**Scaf1 – Splicing factor, arginine/serine-rich 19 in Mus musculus**

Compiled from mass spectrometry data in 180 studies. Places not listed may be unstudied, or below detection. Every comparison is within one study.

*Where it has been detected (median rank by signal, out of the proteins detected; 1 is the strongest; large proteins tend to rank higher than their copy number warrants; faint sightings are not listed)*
intestinal crypts | no. 1200 of 4100 (1 study)
induced regulatory T cells | no. 1200 of 3800 (1 study)
forearm bone | no. 1600 of 6400 (1 study)
femur | no. 1800 of 6200 (1 study)
E0771 cells | no. 1700 of 6000 (1 study)
lung adenocarcinoma cells | no. 1800 of 5500 (1 study)
pelvis | no. 2000 of 6100 (1 study)
GT1-7 cells | no. 1700 of 4200 (1 study)
colon epithelium (Mus musculus with Citrobacter rodentium) | no. 2100 of 6300 (1 study)
inhibitory forebrain neurons | no. 1800 of 3800 (1 study)
cortical GFP-negative cells | no. 1700 of 3200 (1 study)
skeletal muscle | no. 2700 of 7500 (2 studies, 950 to 4400)
lymph node T cells | no. 2600 of 7000 (1 study)
Th17 cells | no. 2600 of 6000 (1 study)
MH22a cells | no. 2700 of 6300 (1 study)
primary myoblasts | no. 2200 of 4100 (1 study)
J774A.1 cells | no. 2700 of 5900 (1 study)
T cells | no. 2800 of 6100 (3 studies, 2600 to 3100)
microglia | no. 3100 of 7200 (4 studies, 2500 to 6400)
activated splenocytes | no. 2600 of 5000 (1 study)
immortalized bone marrow-derived macrophages | no. 2700 of 5400 (2 studies, 2000 to 3400)
naive CD8+ T cells | no. 2600 of 4700 (2 studies, 2500 to 2600)
CGR8 cells | no. 2900 of 6000 (1 study)
B16 cells | no. 2800 of 5600 (1 study)
RAW264.7 cells | no. 2500 of 4500 (2 studies, 1800 to 3300)
B16-F10 cells | no. 3200 of 7400 (1 study)
striatum | no. 3500 of 8300 (2 studies, 3100 to 3900)
hepatoma cells | no. 3600 of 8600 (1 study)
small intestine | no. 2800 of 5200 (1 study)
BMA3.1A7 cells | no. 2900 of 5500 (1 study)
round spermatids | no. 3300 of 7000 (1 study)
colon epithelial cells | no. 3300 of 6800 (3 studies, 2400 to 4300)
neocortex | no. 2900 of 5100 (1 study)
Th2 cells | no. 3400 of 7200 (2 studies, 3300 to 3400)
cortical neurons | no. 3000 of 5800 (4 studies, 2000 to 3600)
dentate gyrus granule cell layer | no. 2400 of 3700 (1 study)
MIN6 cells | no. 3700 of 8300 (1 study)
ML-1 cells | no. 3400 of 7000 (1 study)
mast cells | no. 3300 of 6600 (1 study)
muscle stem cells | no. 3400 of 6900 (1 study)
CD4+ T cells | no. 3500 of 7100 (6 studies, 2000 to 3900)
lung | no. 3500 of 7100 (2 studies, 3400 to 3500)
hepatocytes | no. 3500 of 7100 (2 studies, 3000 to 4000)
kidney medullary cells | no. 2700 of 4200 (1 study)
spinal cord macrophages | no. 3800 of 8400 (1 study)
ovary | no. 3700 of 7900 (1 study)
brown adipose tissue | no. 3800 of 7900 (1 study)
spermatogonia | no. 3300 of 5900 (2 studies, 2300 to 4200)
embryonic stem cells | no. 3400 of 6400 (11 studies, middle half 2700 to 4000)
fibroblasts | no. 3400 of 6400 (2 studies, 3200 to 3700)
NIH-3T3 cells | no. 3500 of 6800 (3 studies, 3200 to 4700)
MutuDC cells | no. 3500 of 6400 (1 study)
spinal cord stem cell cultures | no. 3000 of 4900 (1 study)
lung tumor | no. 2900 of 4400 (1 study)
bone marrow-derived macrophages | no. 3800 of 7800 (3 studies, 3100 to 4400)
activated B cells | no. 3900 of 7800 (2 studies, 2600 to 5100)
mIMCD3 cells | no. 3300 of 5400 (1 study)
skin fibroblasts | no. 3200 of 5400 (1 study)
forebrain excitatory neurons | no. 3000 of 4700 (1 study)
marginal zone B cells | no. 3100 of 4900 (1 study)
splenic marginal zone B cells | no. 3100 of 4900 (1 study)
spinal cord neural stem cells | no. 3300 of 5400 (1 study)
heart | no. 3200 of 4900 (1 study)
forebrain | no. 3900 of 7600 (1 study)
cerebral cortex | no. 3700 of 6800 (3 studies, 1900 to 5000)
CD8+ T cells | no. 3700 of 6800 (8 studies, middle half 3400 to 4200)
IMG microglial cells | no. 4000 of 7700 (2 studies, 3500 to 4500)
liver | no. 3500 of 6000 (12 studies, middle half 3100 to 4300)
brain | no. 4100 of 7600 (5 studies, 3500 to 5400)
embryo head | no. 4000 of 7400 (1 study)
liver sinusoidal endothelial cells | no. 3800 of 6500 (1 study)
somites | no. 4200 of 7500 (1 study)
anterior presomitic mesoderm | no. 4200 of 7500 (1 study)
cancer-associated fibroblasts | no. 3600 of 5500 (1 study)
posterior presomitic mesoderm | no. 4200 of 7400 (1 study)
embryonic fibroblasts | no. 4000 of 6700 (9 studies, middle half 2900 to 4200)
B cells | no. 3800 of 6000 (3 studies, 2100 to 4000)
kidney glomerulus | no. 4500 of 8800 (1 study)
visceral adipose tissue | no. 4600 of 8700 (1 study)
blood progenitor cells | no. 4500 of 8300 (1 study)
spleen B cells | no. 3800 of 5900 (2 studies, 3700 to 4000)
LLC cells | no. 3800 of 5500 (1 study)
subcutaneous adipose tissue | no. 4800 of 8700 (1 study)
bone marrow inflammatory monocytes | no. 4200 of 6700 (1 study)
neural retina | no. 4000 of 6200 (2 studies, 3600 to 4500)
cytotoxic T cells | no. 4200 of 6800 (3 studies, 3800 to 4200)
pancreatic cancer cells | no. 4300 of 7100 (1 study)
Ba/F3 cells | no. 3900 of 5700 (1 study)
prefrontal cortex | no. 4100 of 6400 (1 study)
spermatocytes | no. 4300 of 7000 (1 study)
splenic red pulp macrophages | no. 4200 of 6400 (1 study)
pluripotent stem cells | no. 4400 of 7000 (1 study)
adipose tissue | no. 4200 of 6500 (1 study)
cerebellum | no. 4300 of 6500 (2 studies, 3600 to 4900)
kidney tubules | no. 4300 of 6600 (1 study)
kidney | no. 4600 of 6800 (5 studies, 2600 to 5500)
large intestine | no. 4800 of 7300 (1 study)
glomerulus | no. 4900 of 7400 (2 studies, 4300 to 5400)
colon | no. 5400 of 8800 (3 studies, 3800 to 6600)
testis | no. 5300 of 8500 (2 studies, 4800 to 5700)
thymus | no. 5100 of 7900 (2 studies, 4900 to 5300)
spleen | no. 5400 of 8300 (5 studies, 3200 to 5900)
pancreas | no. 5300 of 7900 (1 study)
glomeruli | no. 5900 of 9700 (1 study)

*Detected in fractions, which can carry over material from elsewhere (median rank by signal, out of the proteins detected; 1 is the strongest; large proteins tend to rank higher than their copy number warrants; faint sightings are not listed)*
forebrain excitatory neurons, nucleus | no. 350 of 2100 (1 study)
embryonic stem cells, chromatin | no. 780 of 4200 (3 studies, 310 to 1200)
pluripotent stem cells, chromatin | no. 1200 of 5600 (1 study)

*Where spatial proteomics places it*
nucleus, non-chromatin | E14TG2a cells

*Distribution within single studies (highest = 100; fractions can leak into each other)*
microglia 100, cultured microglia 19, BV-2 cells 11
fractions of neural stem cells: nucleus 100, cytosol 41, whole 40

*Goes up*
primary B cells from mouse lymph nodes; activated vs naive: 1.6-fold (n=3)
B cells purified from lymph nodes of adult C57BL/6 mice; anti-CD40 + IL-4 (40 h) vs naive: 1.7-fold (n=3)
B cells purified from lymph nodes of adult C57BL/6 mice; anti-IgM + anti-CD40 + IL-4 (40 h) vs naive: 1.6-fold (n=3)
B cells purified from lymph nodes of adult C57BL/6 mice; anti-IgM + IL-4 (40 h) vs naive: 1.7-fold (n=3)
EpCAM+ colonic epithelial cells sorted from distal colon of C57BL/6 mice; CRM12 C. rodentium-attached cells (6 dpi) vs uninfected: 1.3-fold (n=3)
mouse embryonic fibroblasts and early iPSC colonies during reprogramming with Yamanaka factors; CYLD-deficient vs wild-type, day 4 of reprogramming: 1.6-fold (n=3)
intestinal epithelial cells isolated from the colon of mice; wild-type Citrobacter rodentium infection vs uninfected: 1.4-fold (n=2)
neocortex lysate of CD-1 mice; E15.5 vs E14: 1.7-fold (n=3)
sorted male germ cells from mouse testis; early pachytene vs zygotene spermatocytes: 1.5-fold (n=3)

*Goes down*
single pre-implantation mouse embryos; FOXO inhibitor vs none, both under mTOR inhibitor for 2 days: 1.9-fold (n=5)
decellularized extracellular matrix of colon from mice; DSS colitis day 80 vs healthy: 3.8-fold (n=5)
kidney of C57BL/6J mice; 4 weeks vs 1 week of age: 2.3-fold (n=10)
primary hepatocytes isolated from liver of adult male C57BL/6NTac mice and 2D-cultured vs liver of adult male C57BL/6NTac mice; 24 h 2D culture of primary hepatocytes vs whole liver: 2.5-fold (n=8)
mouse RAW264.7 macrophage cell line; IL-4 (48 h) vs untreated: 6-fold (n=3, technical repeats)

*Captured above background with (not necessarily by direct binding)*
brain tissue of wild-type and R6/2 Huntington's disease model mice, co-immunoprecipitation; anti-RBM5 rabbit antibody pull-down vs no-antibody control, wild type: quantified only in WT RBM5 rabbit Ab (n=4)
BioID streptavidin pull-downs from cultured mouse cortical neurons; MECP2 BioID pull-down vs luciferase BioID control: 2.6-fold (n=3)
anti-pSer2-RNAPII immunoprecipitates from mouse embryonic fibroblasts vs anti-IgG control immunoprecipitates from mouse embryonic fibroblasts; pSer2-RNAPII pull-down vs IgG control: quantified only in pSer2-RNAPII IP (n=3)

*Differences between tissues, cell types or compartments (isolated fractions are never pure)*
Mus musculus; kidney vs brain: 1.6-fold higher (n=2)
Mus musculus nuclear extract; kidney vs liver, ZT4: 2.6-fold lower (n=3)
mouse neural stem cells; nucleus vs whole cell input: 2.5-fold higher (n=4)
mouse neural stem cells; nucleus vs cytosol: 2.4-fold higher (n=4)

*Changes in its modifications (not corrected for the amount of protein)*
S240 phosphorylation (Q5U4C3): cortex of 4-6 week-old mice; TrkC D240A;D242A knock-in vs wild type: 1.3-fold lower (n=4)
S240 phosphorylation (Q5U4C3): mouse embryonic stem cells (E14TG2a) differentiated towards epiblast-like cells; 72 h of epiblast-like cell induction vs untreated: 2.5-fold lower (n=4)
S240 phosphorylation (Q5U4C3): quiescent primary lung fibroblasts from mice, grown to confluence in culture; 450 mOsm/l medium vs 350 mOsm/l control, both at 37 °C: 1.5-fold higher (n=2)
S491 and/or S493 phosphorylation (Q5U4C3): mouse 3T3-L1 adipocytes differentiated in culture; insulin (100 nM, 10 min) vs no insulin, in dexamethasone-treated cells: 1.7-fold lower (n=4)
S491 and/or S493 phosphorylation (Q5U4C3): mouse 3T3-L1 adipocytes differentiated in culture; TNF vs untreated, both insulin-stimulated: 2-fold lower (n=4)
S493 phosphorylation (Q5U4C3): cultured hippocampal neurons from mouse embryos (DIV21); high KCl (56 mM, 5 min) vs low KCl (5.6 mM, 5 min): 1.6-fold higher (n=4)
S510 phosphorylation (Q5U4C3): mouse Ba/F3 pro-B cells expressing JAK2; JAK2 V617F vs wild-type JAK2, both untreated: 2.2-fold lower (n=4)
S510 phosphorylation (Q5U4C3): ULK1/ULK2 double knockout mouse embryonic fibroblasts; HBSS starvation (1 h) vs fed DMEM, in ULK1-re-expressing cells: 1.7-fold lower (n=5)
S518 phosphorylation (Q5U4C3): mouse Ba/F3 pro-B cells expressing JAK2; JAK2 V617F vs wild-type JAK2, both untreated: 2.5-fold lower (n=4)
S518 phosphorylation (Q5U4C3): mouse embryonic stem cells grown in SILAC medium; etoposide (0.5 µM, 4 h) vs untreated: 2.2-fold higher (n=2)
S691 phosphorylation (Q5U4C3): mouse 3T3-L1 adipocytes differentiated in culture; chronic insulin vs untreated, both insulin-stimulated: 1.6-fold lower (n=4)
S691 phosphorylation (Q5U4C3): mouse Ba/F3 pro-B cells expressing JAK2 V617F; MEK inhibitor vs DMSO: 2-fold lower (n=4)
S691 phosphorylation (Q5U4C3): mouse Ba/F3 pro-B cells expressing JAK2 V617F; Ybx1 shRNA knockdown vs non-targeting shRNA: 1.7-fold higher (n=4)
S691 and/or S695 phosphorylation (Q5U4C3): quiescent primary lung fibroblasts from mice, grown to confluence in culture; 32 °C vs 37 °C, both in 350 mOsm/l medium: 1.4-fold lower (n=2)
S695 phosphorylation (Q5U4C3): mouse Ba/F3 pro-B cells expressing JAK2; JAK2 V617F vs wild-type JAK2, both untreated: 1.7-fold higher (n=4)
S819 phosphorylation (Q5U4C3): mouse Ba/F3 pro-B cells expressing JAK2; ruxolitinib and EPO vs EPO alone, wild-type JAK2: 3.1-fold higher (n=4)
S821 phosphorylation (Q5U4C3): mouse Ba/F3 pro-B cells expressing JAK2; ruxolitinib and EPO vs EPO alone, wild-type JAK2: 2.3-fold higher (n=4)
S821 phosphorylation (Q5U4C3): mouse NIH3T3 cell clones stably expressing human Erk1; day 3 vs day 1 after plating, Erk1 R84H: 2.7-fold lower (n=3)
S821 phosphorylation (Q5U4C3): mouse NIH3T3 cell clones stably expressing human Erk1; BVD-523 vs no inhibitor, Erk1 R84S, day 3: 2.5-fold lower (n=3)
S876 phosphorylation (Q5U4C3): ULK1/ULK2 double knockout mouse embryonic fibroblasts; HBSS starvation (1 h) vs fed DMEM, in ULK1-re-expressing cells: 1.6-fold lower (n=5)
S879 phosphorylation (Q5U4C3): mouse Ba/F3 pro-B cells expressing JAK2; JAK2 V617F vs wild-type JAK2, both untreated: 2.5-fold higher (n=4)
S939 phosphorylation (Q5U4C3): mouse Ba/F3 pro-B cells expressing JAK2; ruxolitinib and EPO vs EPO alone, wild-type JAK2: 2-fold higher (n=4)
T923 phosphorylation (Q5U4C3): mouse Ba/F3 pro-B cells expressing JAK2 V617F; Ybx1 shRNA knockdown vs non-targeting shRNA: 1.9-fold lower (n=4)
T936 phosphorylation (Q5U4C3): mouse Ba/F3 pro-B cells expressing JAK2; EPO vs untreated, wild-type JAK2: 2.1-fold lower (n=4)
T936 phosphorylation (Q5U4C3): mouse Ba/F3 pro-B cells expressing JAK2; ruxolitinib and EPO vs EPO alone, wild-type JAK2: 2.1-fold higher (n=4)
T948 phosphorylation (Q5U4C3): mouse Ba/F3 pro-B cells expressing JAK2; ruxolitinib and EPO vs EPO alone, wild-type JAK2: 2.9-fold higher (n=4)